== ARPC1A, Actin-related protein 2/3 complex subunit in Sus scrofa ==

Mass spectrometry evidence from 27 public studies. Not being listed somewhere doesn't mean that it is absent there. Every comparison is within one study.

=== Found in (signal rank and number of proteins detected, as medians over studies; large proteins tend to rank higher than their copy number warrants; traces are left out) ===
* caudate nucleus | rank 540 of 5100 (1 study)
* kidney | rank 440 of 3300 (1 study)
* pituitary gland | rank 780 of 6400 (1 study)
* cerebral cortex | rank 680 of 4600 (1 study)
* glomerulus | rank 430 of 1400 (1 study)
* artery | rank 590 of 2100 (1 study)
* lung | rank 680 of 2800 (2 studies, 220 to 1100)
* left ventricle | rank 970 of 5000 (1 study)
* right ventricle | rank 1000 of 5000 (1 study)
* pancreatic ductal organoids | rank 1300 of 8300 (1 study)
* granulosa cells | rank 970 of 3700 (2 studies, 900 to 1000)
* lung lower lobe | rank 950 of 3200 (1 study)
* right atrium | rank 1200 of 5200 (1 study)
* left atrium | rank 1200 of 5200 (1 study)
* lung upper lobe | rank 970 of 2900 (1 study)
* anterior pituitary cells | rank 1500 of 6400 (1 study)
* lung | rank 1200 of 4200 (2 studies, 880 to 1500)
* pancreas | rank 1500 of 6500 (2 studies, 1200 to 1800)
* liver | rank 1100 of 3700 (2 studies, 1000 to 1300)
* stomach fundus | rank 1000 of 2400 (1 study)
* jejunum | rank 840 of 1300 (1 study)
* small intestine submucosa | rank 900 of 1300 (1 study)
* longissimus dorsi muscle | rank 1800 of 5100 (1 study)
* endometrium | rank 1900 of 5100 (1 study)
* IPEC-J2 cells (Sus scrofa with Salmonella enterica) | rank 1300 of 2100 (1 study)
* duodenum | rank 1800 of 3500 (1 study)
* cecum | rank 1800 of 3500 (1 study)
* heart left ventricle | rank 1900 of 3500 (1 study)
* breast | rank 1500 of 2200 (1 study)
* peripheral blood mononuclear cells | rank 1900 of 2800 (1 study)

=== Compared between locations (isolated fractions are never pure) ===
* jejunum vs proximal colon, in gastrointestinal mucus of adult pig: 1.3-fold higher (n=3)